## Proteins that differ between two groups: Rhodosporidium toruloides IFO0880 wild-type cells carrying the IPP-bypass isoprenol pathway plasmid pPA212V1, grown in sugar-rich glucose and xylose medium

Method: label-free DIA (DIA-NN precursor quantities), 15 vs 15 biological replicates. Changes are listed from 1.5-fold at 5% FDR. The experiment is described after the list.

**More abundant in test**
gene name	description	matched species	factor	same direction in
ERG13	Hydroxymethylglutaryl-CoA synthase	Saccharomyces cerevisiae	180×	15/15
phoA	Alkaline phosphatase	Escherichia coli	3.7×	11/13
FGENESH: predicted gene_1.356	BY PROTMAP: gi|472583631|gb|EMS21264.1| histone-binding protein [Rhodosporidium toruloides NP11] gi|647396993|emb|CDR39760.1| RHTO0S04e08856g1_1 [Rhodosporidium toruloides]	Rhodotorula toruloides	2.8×	12/15
FGENESH: predicted gene_11.263	BY PROTMAP: gi|634351253|gb|KDE06449.1| gluconate 5-dehydrogenase [Microbotryum violaceum p1A1 Lamole]	Rhodotorula toruloides	2.2×	14/15
FGENESH: predicted gene_1.649	BY PROTMAP: gi|472588369|gb|EMS25841.1| protein Rds1 [Rhodosporidium toruloides NP11] gi|647396160|emb|CDR38183.1| RHTO0S03e05292g1_1 [Rhodosporidium toruloides]	Rhodotorula toruloides	2×	12/15
FGENESH: predicted gene_9.251	BY PROTMAP: gi|647396724|emb|CDR39189.1| RHTO0S04e02630g1_1 [Rhodosporidium toruloides]	Rhodotorula toruloides	2×	14/15
FGENESH: predicted gene_9.4	BY PROTMAP: gi|472581022|gb|EMS18783.1| SUMO-activating enzyme subunit 1 [Rhodosporidium toruloides NP11] gi|647402747|emb|CDR48963.1| RHTO0S21e02630g1_1 [Rhodosporidium toruloides]	Rhodotorula toruloides	1.9×	14/14
FGENESH: predicted gene_1.414	BY PROTMAP: gi|472581495|gb|EMS19229.1| C-3 sterol dehydrogenase [Rhodosporidium toruloides NP11] gi|647397053|emb|CDR39821.1| RHTO0S04e10154g1_1 [Rhodosporidium toruloides]	Rhodotorula toruloides	1.8×	15/15
FGENESH: predicted gene_14.37	Cullin-1	Rhodotorula toruloides	1.8×	14/15
FGENESH: predicted gene_1.150	Eukaryotic translation initiation factor 2 subunit alpha	Rhodotorula toruloides	1.7×	12/15
FGENESH: predicted gene_5.395	BY PROTMAP: gi|342320976|gb|EGU12914.1| Short-chain dehydrogenase [Rhodotorula glutinis ATCC 204091]	Rhodotorula toruloides	1.6×	14/14
FGENESH: predicted gene_3.202	BY PROTMAP: gi|472583957|gb|EMS21573.1| zinc-binding alcohol dehydrogenase [Rhodosporidium toruloides NP11] gi|647400403|emb|CDR45819.1| RHTO0S11e05226g1_1 [Rhodosporidium toruloides]	Rhodotorula toruloides	1.6×	15/15
FGENESH: predicted gene_15.18	BY PROTMAP: gi|472581777|gb|EMS19492.1| MFS transporter, sugar:H+ symporter [Rhodosporidium toruloides NP11] gi|647402513|emb|CDR48746.1| RHTO0S20e00496g1_1 [Rhodosporidium toruloides]	Rhodotorula toruloides	1.5×	13/15
FGENESH: predicted gene_4.211	BY PROTMAP: gi|342319844|gb|EGU11790.1| Sec7 domain-containing protein [Rhodotorula glutinis ATCC 204091]	Rhodotorula toruloides	1.5×	11/15

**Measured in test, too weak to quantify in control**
symbol	replicates detected
HMG1	15/15

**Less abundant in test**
symbol	protein	factor	same direction in
FGENESH: predicted gene_12.14	BY PROTMAP: gi|472587460|gb|EMS24956.1| ABC transporter [Rhodosporidium toruloides NP11] gi|647398508|emb|CDR42524.1| RHTO0S07e00430g1_1 [Rhodosporidium toruloides]	5.7×	15/15
FGENESH: predicted gene_11.183	BY PROTMAP: gi|472585334|gb|EMS22888.1| transmembrane GTPase fzo1 [Rhodosporidium toruloides NP11] gi|647399556|emb|CDR44414.1| RHTO0S09e03928g1_1 [Rhodosporidium toruloides]	4×	6/6
FGENESH: predicted gene_6.266	BY PROTMAP: gi|472581262|gb|EMS19006.1| MFS polyamine transporter [Rhodosporidium toruloides NP11] gi|647399937|emb|CDR44922.1| RHTO0S10e03290g1_1 [Rhodosporidium toruloides]	2.7×	14/14
FGENESH: predicted gene_5.435	RHTO0S08e04390g1_1	1.8×	12/15
FGENESH: predicted gene_1.739	BY PROTMAP: gi|647394951|emb|CDR36187.1| RHTO0S01e16160g1_1 [Rhodosporidium toruloides]	1.6×	13/15
FGENESH: predicted gene_2.311	BY PROTMAP: gi|472586985|gb|EMS24484.1| phosphatase activator [Rhodosporidium toruloides NP11] gi|647394830|emb|CDR36064.1| RHTO0S01e13410g1_1 [Rhodosporidium toruloides]	1.6×	12/15
FGENESH: predicted gene_2.485	BY PROTMAP: gi|647394630|emb|CDR35863.1| RHTO0S01e08878g1_1 [Rhodosporidium toruloides]	1.6×	9/12
FGENESH: predicted gene_17.144	BY PROTMAP: gi|647395194|emb|CDR36436.1| RHTO0S02e02080g1_1 [Rhodosporidium toruloides]	1.6×	15/15

What differed: mevalonate-overproducing strain MVA002 vs wild type, both with pPA212V1 at 6 days. A mevalonate-overproducing strain of Rhodosporidium toruloides was compared with wild type, both carrying the same IPP-bypass isoprenol pathway plasmid. The plasmid holds yeast mevalonate kinase, a mutant mevalonate pyrophosphate decarboxylase and E. coli alkaline phosphatase. The overproducer was made by random integration of yeast mevalonate-pathway genes, of which HMG-CoA synthase (ERG13) and HMG-CoA reductase were found in its genome. Independent transformant colonies were grown for 6 days in glucose–xylose medium.

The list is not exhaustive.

The strongest changes are the introduced yeast HMG-CoA synthase and HMG-CoA reductase, which confirms the strain's design. Plasmid-encoded alkaline phosphatase is also higher, which probably reflects variable copy number and integration site among colonies rather than an effect of the background. A C-3 sterol dehydrogenase, from the sterol branch downstream of mevalonate, rises modestly.